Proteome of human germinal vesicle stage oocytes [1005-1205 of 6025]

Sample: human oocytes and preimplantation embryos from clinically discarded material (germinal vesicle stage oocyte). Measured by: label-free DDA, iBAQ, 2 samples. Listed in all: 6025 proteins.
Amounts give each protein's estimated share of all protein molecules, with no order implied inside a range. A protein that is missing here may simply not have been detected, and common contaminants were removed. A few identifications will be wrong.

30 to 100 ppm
{"gene_name": "AAAS", "protein_id": "Q9NRG9", "protein_name": "Aladin"}
{"gene_name": "AARS1", "protein_id": "P49588", "protein_name": "Alanine--tRNA ligase, cytoplasmic"}
{"gene_name": "ACAD11", "protein_id": "Q709F0", "protein_name": "Acyl-CoA dehydrogenase family member 11"}
{"gene_name": "AFG3L2", "protein_id": "Q9Y4W6", "protein_name": "Mitochondrial inner membrane m-AAA protease component AFG3L2"}
{"gene_name": "ANP32A", "protein_id": "P39687", "protein_name": "Acidic leucine-rich nuclear phosphoprotein 32 family member A"}
{"gene_name": "AP1B1", "protein_id": "Q10567", "protein_name": "AP-1 complex subunit beta-1"}
{"gene_name": "AP2S1", "protein_id": "P53680", "protein_name": "AP-2 complex subunit sigma"}
{"gene_name": "APIP", "protein_id": "Q96GX9", "protein_name": "Methylthioribulose-1-phosphate dehydratase"}
{"gene_name": "ARHGAP17", "protein_id": "Q68EM7", "protein_name": "Rho GTPase-activating protein 17"}
{"gene_name": "ARL8B", "protein_id": "Q9NVJ2", "protein_name": "ADP-ribosylation factor-like protein 8B"}
{"gene_name": "ARMC1", "protein_id": "Q9NVT9", "protein_name": "Armadillo repeat-containing protein 1"}
{"gene_name": "ARMC10", "protein_id": "Q8N2F6", "protein_name": "Armadillo repeat-containing protein 10"}
{"gene_name": "ARMCX2", "protein_id": "Q7L311", "protein_name": "Armadillo repeat-containing X-linked protein 2"}
{"gene_name": "ARPC3", "protein_id": "O15145", "protein_name": "Actin-related protein 2/3 complex subunit 3"}
{"gene_name": "ATP2B1", "protein_id": "P20020", "protein_name": "Plasma membrane calcium-transporting ATPase 1"}
{"gene_name": "ATP6V1C1", "protein_id": "P21283", "protein_name": "V-type proton ATPase subunit C 1"}
{"gene_name": "ATP6V1H", "protein_id": "Q9UI12", "protein_name": "V-type proton ATPase subunit H"}
{"gene_name": "AVEN", "protein_id": "Q9NQS1", "protein_name": "Cell death regulator Aven"}
{"gene_name": "BASP1", "protein_id": "P80723", "protein_name": "Brain acid soluble protein 1"}
{"gene_name": "BET1", "protein_id": "O15155", "protein_name": "BET1 homolog"}
{"gene_name": "BRD1", "protein_id": "O95696", "protein_name": "Bromodomain-containing protein 1"}
{"gene_name": "BTF3L4", "protein_id": "Q96K17", "protein_name": "Transcription factor BTF3 homolog 4"}
{"gene_name": "BUB3", "protein_id": "O43684", "protein_name": "Mitotic checkpoint protein BUB3"}
{"gene_name": "C11orf68", "protein_id": "Q9H3H3", "protein_name": "UPF0696 protein C11orf68"}
{"gene_name": "C9orf78", "protein_id": "Q9NZ63", "protein_name": "Splicing factor C9orf78"}
{"gene_name": "CAB39", "protein_id": "Q9Y376", "protein_name": "Calcium-binding protein 39"}
{"gene_name": "CAPRIN2", "protein_id": "Q6IMN6", "protein_name": "Caprin-2"}
{"gene_name": "CARS1", "protein_id": "P49589", "protein_name": "Cysteine--tRNA ligase, cytoplasmic"}
{"gene_name": "CCDC124", "protein_id": "Q96CT7", "protein_name": "Coiled-coil domain-containing protein 124"}
{"gene_name": "CD63", "protein_id": "P08962", "protein_name": "CD63 antigen"}
{"gene_name": "CHGA", "protein_id": "P10645", "protein_name": "Chromogranin-A"}
{"gene_name": "CHMP5", "protein_id": "Q9NZZ3", "protein_name": "Charged multivesicular body protein 5"}
{"gene_name": "CHMP7", "protein_id": "Q8WUX9", "protein_name": "Charged multivesicular body protein 7"}
{"gene_name": "CKAP5", "protein_id": "Q14008", "protein_name": "Cytoskeleton-associated protein 5"}
{"gene_name": "CLINT1", "protein_id": "Q14677", "protein_name": "Clathrin interactor 1"}
{"gene_name": "CLYBL", "protein_id": "Q8N0X4", "protein_name": "Citramalyl-CoA lyase, mitochondrial"}
{"gene_name": "COMMD10", "protein_id": "Q9Y6G5", "protein_name": "COMM domain-containing protein 10"}
{"gene_name": "CPNE1", "protein_id": "Q99829", "protein_name": "Copine-1"}
{"gene_name": "CRABP1", "protein_id": "P29762", "protein_name": "Cellular retinoic acid-binding protein 1"}
{"gene_name": "CRMP1", "protein_id": "Q14194", "protein_name": "Dihydropyrimidinase-related protein 1"}
{"gene_name": "DAZAP1", "protein_id": "Q96EP5", "protein_name": "DAZ-associated protein 1"}
{"gene_name": "DDX4", "protein_id": "Q9NQI0", "protein_name": "Probable ATP-dependent RNA helicase DDX4"}
{"gene_name": "DERA", "protein_id": "Q9Y315", "protein_name": "Deoxyribose-phosphate aldolase"}
{"gene_name": "DGUOK", "protein_id": "Q16854", "protein_name": "Deoxyguanosine kinase, mitochondrial"}
{"gene_name": "DIAPH1", "protein_id": "O60610", "protein_name": "Protein diaphanous homolog 1"}
{"gene_name": "DIAPH2", "protein_id": "O60879", "protein_name": "Protein diaphanous homolog 2"}
{"gene_name": "DMAC1", "protein_id": "Q96GE9", "protein_name": "Distal membrane-arm assembly complex protein 1"}
{"gene_name": "DNAJA2", "protein_id": "O60884", "protein_name": "DnaJ homolog subfamily A member 2"}
{"gene_name": "DNASE2", "protein_id": "O00115", "protein_name": "Deoxyribonuclease-2-alpha"}
{"gene_name": "DPYSL2", "protein_id": "Q16555", "protein_name": "Dihydropyrimidinase-related protein 2"}
{"gene_name": "DUSP3", "protein_id": "P51452", "protein_name": "Dual specificity protein phosphatase 3"}
{"gene_name": "EEF1A2", "protein_id": "Q05639", "protein_name": "Elongation factor 1-alpha 2"}
{"gene_name": "EIF2S1", "protein_id": "P05198", "protein_name": "Eukaryotic translation initiation factor 2 subunit 1"}
{"gene_name": "EIF3F", "protein_id": "O00303", "protein_name": "Eukaryotic translation initiation factor 3 subunit F"}
{"gene_name": "EIF3J", "protein_id": "O75822", "protein_name": "Eukaryotic translation initiation factor 3 subunit J"}
{"gene_name": "EIF3K", "protein_id": "Q9UBQ5", "protein_name": "Eukaryotic translation initiation factor 3 subunit K"}
{"gene_name": "EIF3M", "protein_id": "Q7L2H7", "protein_name": "Eukaryotic translation initiation factor 3 subunit M"}
{"gene_name": "EIF5", "protein_id": "P55010", "protein_name": "Eukaryotic translation initiation factor 5"}
{"gene_name": "ERAL1", "protein_id": "O75616", "protein_name": "GTPase Era, mitochondrial"}
{"gene_name": "ERLIN2", "protein_id": "O94905", "protein_name": "Erlin-2"}
{"gene_name": "FARSA", "protein_id": "Q9Y285", "protein_name": "Phenylalanine--tRNA ligase alpha subunit"}
{"gene_name": "FASN", "protein_id": "P49327", "protein_name": "Fatty acid synthase"}
{"gene_name": "FBXW9", "protein_id": "Q5XUX1", "protein_name": "F-box/WD repeat-containing protein 9"}
{"gene_name": "FLVCR1", "protein_id": "Q9Y5Y0", "protein_name": "Choline/ethanolamine transporter FLVCR1"}
{"gene_name": "FN1", "protein_id": "P02751", "protein_name": "Fibronectin"}
{"gene_name": "FUCA1", "protein_id": "P04066", "protein_name": "Tissue alpha-L-fucosidase"}
{"gene_name": "GGH", "protein_id": "Q92820", "protein_name": "Gamma-glutamyl hydrolase"}
{"gene_name": "GNB1", "protein_id": "P62873", "protein_name": "Guanine nucleotide-binding protein G(I)/G(S)/G(T) subunit beta-1"}
{"gene_name": "GNPNAT1", "protein_id": "Q96EK6", "protein_name": "Glucosamine 6-phosphate N-acetyltransferase"}
{"gene_name": "GOLT1B", "protein_id": "Q9Y3E0", "protein_name": "Vesicle transport protein GOT1B"}
{"gene_name": "GPD2", "protein_id": "P43304", "protein_name": "Glycerol-3-phosphate dehydrogenase, mitochondrial"}
{"gene_name": "GRB2", "protein_id": "P62993", "protein_name": "Growth factor receptor-bound protein 2"}
{"gene_name": "GRSF1", "protein_id": "Q12849", "protein_name": "G-rich sequence factor 1"}
{"gene_name": "GSPT1", "protein_id": "P15170", "protein_name": "Eukaryotic peptide chain release factor GTP-binding subunit ERF3A"}
{"gene_name": "GSPT2", "protein_id": "Q8IYD1", "protein_name": "Eukaryotic peptide chain release factor GTP-binding subunit ERF3B"}
{"gene_name": "GSTZ1", "protein_id": "O43708", "protein_name": "Maleylacetoacetate isomerase"}
{"gene_name": "HACD3", "protein_id": "Q9P035", "protein_name": "Very-long-chain (3R)-3-hydroxyacyl-CoA dehydratase 3"}
{"gene_name": "HDAC2", "protein_id": "Q92769", "protein_name": "Histone deacetylase 2"}
{"gene_name": "HIBCH", "protein_id": "Q6NVY1", "protein_name": "3-hydroxyisobutyryl-CoA hydrolase, mitochondrial"}
{"gene_name": "HLA-C", "protein_id": "P10321", "protein_name": "HLA class I histocompatibility antigen, C alpha chain"}
{"gene_name": "HOMER1", "protein_id": "Q86YM7", "protein_name": "Homer protein homolog 1"}
{"gene_name": "HPS6", "protein_id": "Q86YV9", "protein_name": "BLOC-2 complex member HPS6"}
{"gene_name": "HSBP1", "protein_id": "O75506", "protein_name": "Heat shock factor-binding protein 1"}
{"gene_name": "HSDL1", "protein_id": "Q3SXM5", "protein_name": "Inactive hydroxysteroid dehydrogenase-like protein 1"}
{"gene_name": "HSF1", "protein_id": "Q00613", "protein_name": "Heat shock factor protein 1"}
{"gene_name": "IDH2", "protein_id": "P48735", "protein_name": "Isocitrate dehydrogenase [NADP], mitochondrial"}
{"gene_name": "IER3IP1", "protein_id": "Q9Y5U9", "protein_name": "Immediate early response 3-interacting protein 1"}
{"gene_name": "IFT25", "protein_id": "Q9Y547", "protein_name": "Intraflagellar transport protein 25 homolog"}
{"gene_name": "IGF2BP1", "protein_id": "Q9NZI8", "protein_name": "Insulin-like growth factor 2 mRNA-binding protein 1"}
{"gene_name": "IGFBP6", "protein_id": "P24592", "protein_name": "Insulin-like growth factor-binding protein 6"}
{"gene_name": "KIF21A", "protein_id": "Q7Z4S6", "protein_name": "Kinesin-like protein KIF21A"}
{"gene_name": "KIF5B", "protein_id": "P33176", "protein_name": "Kinesin-1 heavy chain"}
{"gene_name": "KRT8", "protein_id": "P05787", "protein_name": "Keratin, type II cytoskeletal 8"}
{"gene_name": "KTN1", "protein_id": "Q86UP2", "protein_name": "Kinectin"}
{"gene_name": "LAMTOR1", "protein_id": "Q6IAA8", "protein_name": "Ragulator complex protein LAMTOR1"}
{"gene_name": "LETM1", "protein_id": "O95202", "protein_name": "Mitochondrial proton/calcium exchanger protein"}
{"gene_name": "LETMD1", "protein_id": "Q6P1Q0", "protein_name": "LETM1 domain-containing protein 1"}
{"gene_name": "LGALS8", "protein_id": "O00214", "protein_name": "Galectin-8"}
{"gene_name": "LMCD1", "protein_id": "Q9NZU5", "protein_name": "LIM and cysteine-rich domains protein 1"}
{"gene_name": "LONP1", "protein_id": "P36776", "protein_name": "Lon protease homolog, mitochondrial"}
{"gene_name": "LPCAT1", "protein_id": "Q8NF37", "protein_name": "Lysophosphatidylcholine acyltransferase 1"}
{"gene_name": "LRCH2", "protein_id": "Q5VUJ6", "protein_name": "Leucine-rich repeat and calponin homology domain-containing protein 2"}
{"gene_name": "LTA4H", "protein_id": "P09960", "protein_name": "Leukotriene A-4 hydrolase"}
{"gene_name": "LYPLAL1", "protein_id": "Q5VWZ2", "protein_name": "Lysophospholipase-like protein 1"}
{"gene_name": "MAP7D2", "protein_id": "Q96T17", "protein_name": "MAP7 domain-containing protein 2"}
{"gene_name": "METTL22", "protein_id": "Q9BUU2", "protein_name": "Methyltransferase-like protein 22"}
{"gene_name": "MGST3", "protein_id": "O14880", "protein_name": "Glutathione S-transferase 3, mitochondrial"}
{"gene_name": "MPI", "protein_id": "P34949", "protein_name": "Mannose-6-phosphate isomerase"}
{"gene_name": "MRPS17", "protein_id": "Q9Y2R5", "protein_name": "Small ribosomal subunit protein uS17m"}
{"gene_name": "MT-ATP6", "protein_id": "P00846", "protein_name": "ATP synthase F(0) complex subunit a"}
{"gene_name": "MVD", "protein_id": "P53602", "protein_name": "Diphosphomevalonate decarboxylase"}
{"gene_name": "MYH10", "protein_id": "P35580", "protein_name": "Myosin-10"}
{"gene_name": "NAPRT", "protein_id": "Q6XQN6", "protein_name": "Nicotinate phosphoribosyltransferase"}
{"gene_name": "NARS1", "protein_id": "O43776", "protein_name": "Asparagine--tRNA ligase, cytoplasmic"}
{"gene_name": "NAXD", "protein_id": "Q8IW45", "protein_name": "ATP-dependent (S)-NAD(P)H-hydrate dehydratase"}
{"gene_name": "NCLN", "protein_id": "Q969V3", "protein_name": "BOS complex subunit NCLN"}
{"gene_name": "NDUFA2", "protein_id": "O43678", "protein_name": "NADH dehydrogenase [ubiquinone] 1 alpha subcomplex subunit 2"}
{"gene_name": "NDUFA3", "protein_id": "O95167", "protein_name": "NADH dehydrogenase [ubiquinone] 1 alpha subcomplex subunit 3"}
{"gene_name": "NDUFV2", "protein_id": "P19404", "protein_name": "NADH dehydrogenase [ubiquinone] flavoprotein 2, mitochondrial"}
{"gene_name": "NFU1", "protein_id": "Q9UMS0", "protein_name": "NFU1 iron-sulfur cluster scaffold homolog, mitochondrial"}
{"gene_name": "NIPSNAP1", "protein_id": "Q9BPW8", "protein_name": "Protein NipSnap homolog 1"}
{"gene_name": "NRAP", "protein_id": "Q86VF7", "protein_name": "Nebulin-related-anchoring protein"}
{"gene_name": "NSDHL", "protein_id": "Q15738", "protein_name": "Sterol-4-alpha-carboxylate 3-dehydrogenase, decarboxylating"}
{"gene_name": "NTPCR", "protein_id": "Q9BSD7", "protein_name": "Cancer-related nucleoside-triphosphatase"}
{"gene_name": "NUDT2", "protein_id": "P50583", "protein_name": "Bis(5'-nucleosyl)-tetraphosphatase [asymmetrical]"}
{"gene_name": "OLA1", "protein_id": "Q9NTK5", "protein_name": "Obg-like ATPase 1"}
{"gene_name": "OS9", "protein_id": "Q13438", "protein_name": "Protein OS-9"}
{"gene_name": "OTULIN", "protein_id": "Q96BN8", "protein_name": "Ubiquitin thioesterase otulin"}
{"gene_name": "OXSR1", "protein_id": "O95747", "protein_name": "Serine/threonine-protein kinase OSR1"}
{"gene_name": "PACSIN2", "protein_id": "Q9UNF0", "protein_name": "Protein kinase C and casein kinase substrate in neurons protein 2"}
{"gene_name": "PAICS", "protein_id": "P22234", "protein_name": "Bifunctional phosphoribosylaminoimidazole carboxylase/phosphoribosylaminoimidazole succinocarboxamide synthetase"}
{"gene_name": "PAK2", "protein_id": "Q13177", "protein_name": "Serine/threonine-protein kinase PAK 2"}
{"gene_name": "PAM16", "protein_id": "Q9Y3D7", "protein_name": "Mitochondrial import inner membrane translocase subunit TIM16"}
{"gene_name": "PBXIP1", "protein_id": "Q96AQ6", "protein_name": "Pre-B-cell leukemia transcription factor-interacting protein 1"}
{"gene_name": "PDAP1", "protein_id": "Q13442", "protein_name": "28 kDa heat- and acid-stable phosphoprotein"}
{"gene_name": "PDHX", "protein_id": "O00330", "protein_name": "Pyruvate dehydrogenase protein X component, mitochondrial"}
{"gene_name": "PDLIM1", "protein_id": "O00151", "protein_name": "PDZ and LIM domain protein 1"}
{"gene_name": "PGP", "protein_id": "A6NDG6", "protein_name": "Glycerol-3-phosphate phosphatase"}
{"gene_name": "PHYHD1", "protein_id": "Q5SRE7", "protein_name": "Phytanoyl-CoA dioxygenase domain-containing protein 1"}
{"gene_name": "PODXL", "protein_id": "O00592", "protein_name": "Podocalyxin"}
{"gene_name": "POLDIP2", "protein_id": "Q9Y2S7", "protein_name": "Polymerase delta-interacting protein 2"}
{"gene_name": "POLR2C", "protein_id": "P19387", "protein_name": "DNA-directed RNA polymerase II subunit RPB3"}
{"gene_name": "PRPSAP2", "protein_id": "O60256", "protein_name": "Phosphoribosyl pyrophosphate synthase-associated protein 2"}
{"gene_name": "PSAP", "protein_id": "P07602", "protein_name": "Prosaposin"}
{"gene_name": "PTBP2", "protein_id": "Q9UKA9", "protein_name": "Polypyrimidine tract-binding protein 2"}
{"gene_name": "PYGB", "protein_id": "P11216", "protein_name": "Glycogen phosphorylase, brain form"}
{"gene_name": "RAB10", "protein_id": "P61026", "protein_name": "Ras-related protein Rab-10"}
{"gene_name": "RAB27A", "protein_id": "P51159", "protein_name": "Ras-related protein Rab-27A"}
{"gene_name": "RAB2B", "protein_id": "Q8WUD1", "protein_name": "Ras-related protein Rab-2B"}
{"gene_name": "RAB3D", "protein_id": "O95716", "protein_name": "Ras-related protein Rab-3D"}
{"gene_name": "RALA", "protein_id": "P11233", "protein_name": "Ras-related protein Ral-A"}
{"gene_name": "RAP2C", "protein_id": "Q9Y3L5", "protein_name": "Ras-related protein Rap-2c"}
{"gene_name": "RBBP9", "protein_id": "O75884", "protein_name": "Serine hydrolase RBBP9"}
{"gene_name": "RBM5", "protein_id": "P52756", "protein_name": "RNA-binding protein 5"}
{"gene_name": "RBP1", "protein_id": "P09455", "protein_name": "Retinol-binding protein 1"}
{"gene_name": "RPA1", "protein_id": "P27694", "protein_name": "Replication protein A 70 kDa DNA-binding subunit"}
{"gene_name": "RPL10/RPL10L", "protein_id": "P27635", "protein_name": "Large ribosomal subunit protein uL16"}
{"gene_name": "RPL24", "protein_id": "P83731", "protein_name": "Large ribosomal subunit protein eL24"}
{"gene_name": "RPL31", "protein_id": "P62899", "protein_name": "Large ribosomal subunit protein eL31"}
{"gene_name": "RPS10/RPS10P5", "protein_id": "P46783", "protein_name": "Small ribosomal subunit protein eS10"}
{"gene_name": "SCARB2", "protein_id": "Q14108", "protein_name": "Lysosome membrane protein 2"}
{"gene_name": "SECISBP2L", "protein_id": "Q93073", "protein_name": "Selenocysteine insertion sequence-binding protein 2-like"}
{"gene_name": "SEPTIN7", "protein_id": "Q16181", "protein_name": "Septin-7"}
{"gene_name": "SH3GL2", "protein_id": "Q99962", "protein_name": "Endophilin-A1"}
{"gene_name": "SH3GLB2", "protein_id": "Q9NR46", "protein_name": "Endophilin-B2"}
{"gene_name": "SKIC8", "protein_id": "Q9GZS3", "protein_name": "Superkiller complex protein 8"}
{"gene_name": "SLC25A11", "protein_id": "Q02978", "protein_name": "Mitochondrial 2-oxoglutarate/malate carrier protein"}
{"gene_name": "SLC25A12", "protein_id": "O75746", "protein_name": "Electrogenic aspartate/glutamate antiporter SLC25A12, mitochondrial"}
{"gene_name": "SLC25A26", "protein_id": "Q70HW3", "protein_name": "Mitochondrial S-adenosylmethionine carrier protein"}
{"gene_name": "SMAP", "protein_id": "O00193", "protein_name": "Small acidic protein"}
{"gene_name": "SPCS1", "protein_id": "Q9Y6A9", "protein_name": "Signal peptidase complex subunit 1"}
{"gene_name": "SRSF2", "protein_id": "Q01130", "protein_name": "Serine/arginine-rich splicing factor 2"}
{"gene_name": "STAU1", "protein_id": "O95793", "protein_name": "Double-stranded RNA-binding protein Staufen homolog 1"}
{"gene_name": "STK11IP", "protein_id": "Q8N1F8", "protein_name": "Serine/threonine-protein kinase 11-interacting protein"}
{"gene_name": "STK38L", "protein_id": "Q9Y2H1", "protein_name": "Serine/threonine-protein kinase 38-like"}
{"gene_name": "STMN1", "protein_id": "P16949", "protein_name": "Stathmin"}
{"gene_name": "STUB1", "protein_id": "Q9UNE7", "protein_name": "E3 ubiquitin-protein ligase CHIP"}
{"gene_name": "TATDN1", "protein_id": "Q6P1N9", "protein_name": "Deoxyribonuclease TATDN1"}
{"gene_name": "TMA16", "protein_id": "Q96EY4", "protein_name": "Translation machinery-associated protein 16"}
{"gene_name": "TMED8", "protein_id": "Q6PL24", "protein_name": "Protein TMED8"}
{"gene_name": "TMED9", "protein_id": "Q9BVK6", "protein_name": "Transmembrane emp24 domain-containing protein 9"}
{"gene_name": "TMEM11", "protein_id": "P17152", "protein_name": "Transmembrane protein 11, mitochondrial"}
{"gene_name": "TMEM245", "protein_id": "Q9H330", "protein_name": "Transmembrane protein 245"}
{"gene_name": "TMEM43", "protein_id": "Q9BTV4", "protein_name": "Transmembrane protein 43"}
{"gene_name": "TOR3A", "protein_id": "Q9H497", "protein_name": "Torsin-3A"}
{"gene_name": "TPST2", "protein_id": "O60704", "protein_name": "Protein-tyrosine sulfotransferase 2"}
{"gene_name": "TRA2B", "protein_id": "P62995", "protein_name": "Transformer-2 protein homolog beta"}
{"gene_name": "TRAPPC3", "protein_id": "O43617", "protein_name": "Trafficking protein particle complex subunit 3"}
{"gene_name": "TUBA1A", "protein_id": "Q71U36", "protein_name": "Tubulin alpha-1A chain"}
{"gene_name": "UBA5", "protein_id": "Q9GZZ9", "protein_name": "Ubiquitin-like modifier-activating enzyme 5"}
{"gene_name": "UBE2G1", "protein_id": "P62253", "protein_name": "Ubiquitin-conjugating enzyme E2 G1"}
{"gene_name": "UBE2I", "protein_id": "P63279", "protein_name": "SUMO-conjugating enzyme UBC9"}
{"gene_name": "UBE2O", "protein_id": "Q9C0C9", "protein_name": "(E3-independent) E2 ubiquitin-conjugating enzyme"}
{"gene_name": "UBQLN1", "protein_id": "Q9UMX0", "protein_name": "Ubiquilin-1"}
{"gene_name": "UTP3", "protein_id": "Q9NQZ2", "protein_name": "Something about silencing protein 10"}
{"gene_name": "VAMP7", "protein_id": "P51809", "protein_name": "Vesicle-associated membrane protein 7"}
{"gene_name": "XPO1", "protein_id": "O14980", "protein_name": "Exportin-1"}
{"gene_name": "YARS2", "protein_id": "Q9Y2Z4", "protein_name": "Tyrosine--tRNA ligase, mitochondrial"}
{"gene_name": "ZBTB11", "protein_id": "O95625", "protein_name": "Zinc finger and BTB domain-containing protein 11"}
{"gene_name": "ZDHHC18", "protein_id": "Q9NUE0", "protein_name": "Palmitoyltransferase ZDHHC18"}
{"gene_name": "ZNF566", "protein_id": "Q969W8", "protein_name": "Zinc finger protein 566"}